**I1JXU2 – Thioesterase domain-containing protein in Glycine max**

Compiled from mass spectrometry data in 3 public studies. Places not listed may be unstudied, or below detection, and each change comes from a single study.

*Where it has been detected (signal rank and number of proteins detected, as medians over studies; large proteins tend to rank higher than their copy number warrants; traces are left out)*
- leaf [rank 2100 of 7200 (1 study)]
- seed [rank 1500 of 3500 (1 study)]
- alternative protein food [rank 2800 of 4300 (1 study)]